Homo sapiens WSCD1, Sialate:O-sulfotransferase 1

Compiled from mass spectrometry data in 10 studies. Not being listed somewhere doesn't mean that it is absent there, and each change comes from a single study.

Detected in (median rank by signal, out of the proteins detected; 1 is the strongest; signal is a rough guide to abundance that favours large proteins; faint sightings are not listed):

- lens capsule  #170 of 680 (2 studies, 160 to 180)
- cerebrospinal fluid  #760 of 1600 (3 studies, 530 to 820)
- BT-474 cells  #2800 of 8000 (2 studies, 2600 to 3000)
- HUVEC  #5500 of 8500 (1 study)
- cardiac endothelial cells  #5600 of 8400 (1 study)

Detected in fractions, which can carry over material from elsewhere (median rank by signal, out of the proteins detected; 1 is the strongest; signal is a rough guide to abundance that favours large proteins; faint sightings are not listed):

- colorectal cancer organoids, culture medium  #320 of 3700 (1 study)

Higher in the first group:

- human ReNcell neural stem cells differentiated into neurons; day 18 vs day 0 of neuronal induction, 2D culture: 2.2x (n=2)
- human ReNcell neural stem cells differentiated into neurons; day 3 vs day 0 of neuronal induction, 3D culture: 2x (n=2)
- human ReNcell neural stem cells differentiated into neurons; day 8 vs day 0 of neuronal induction, 3D culture: 2.4x (n=2)
- human ReNcell neural stem cells differentiated into neurons; day 18 vs day 0 of neuronal induction, 3D culture: 4.3x (n=2)